# Saccharomyces cerevisiae Trafficking protein particle complex subunit 31 (TRS31)

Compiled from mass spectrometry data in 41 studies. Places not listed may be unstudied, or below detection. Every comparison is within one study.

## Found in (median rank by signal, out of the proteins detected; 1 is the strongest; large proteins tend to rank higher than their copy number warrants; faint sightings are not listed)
• cultured cells | #1900 of 3800 (39 studies, middle half 1600 to 2200)

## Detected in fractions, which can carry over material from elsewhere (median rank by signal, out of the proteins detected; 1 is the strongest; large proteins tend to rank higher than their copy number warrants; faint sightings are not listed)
• cultured cells, 24,000 g pellet | #890 of 3400 (1 study)

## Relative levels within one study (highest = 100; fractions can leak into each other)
• fractions of cultured cells: ER membranes, Rtn1 immunoisolation 100, crude membranes 90, carbonate-washed membranes 56, whole 51
• fractions of cultured cells: 24,000 g pellet 100, 12,000 g pellet 79, 78,000 g pellet 71, 6,000 g pellet 37, down to cytosol 15

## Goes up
• nitrogen limitation (C/N 30) vs carbon limitation, in Saccharomyces cerevisiae chemostat cultures at dilution rate 0.2 per hour: 1.5× (n=2)
• nitrogen limitation (C/N 50) vs carbon limitation, in Saccharomyces cerevisiae chemostat cultures at dilution rate 0.2 per hour: 1.8× (n=2)

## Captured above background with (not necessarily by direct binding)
• Mcm4-GFP pull-down vs untagged control, both untreated, in GFP-trap pull-downs from Saccharomyces cerevisiae W303 cells: 2.2× (n=4)
• GFP-Atg11 pull-down vs GFP alone, in anti-GFP pull-downs from phosphate-starved Saccharomyces cerevisiae cells: quantified only in Atg11 with Pho81 (n=4)

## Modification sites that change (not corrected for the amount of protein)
• S112 phosphorylation (Q03337): rapamycin for 1 h vs untreated, in npr1 deletion cells, in Saccharomyces cerevisiae cells grown in synthetic dextrose complete medium: 7.1× lower (n=3)
• S112 phosphorylation (Q03337): nitrogen starvation vs exponential growth, wild type, in Saccharomyces cerevisiae wild-type cells grown in synthetic dextrose complete medium: 5.3× lower (n=6)
• S117 phosphorylation (Q03337): nitrogen starvation vs exponential growth, wild type, in Saccharomyces cerevisiae wild-type cells grown in synthetic dextrose complete medium: 1.7× higher (n=6)
• S9 phosphorylation (Q03337): rapamycin for 1 h vs untreated, in npr1 deletion cells, in Saccharomyces cerevisiae cells grown in synthetic dextrose complete medium: 1.6× higher (n=3)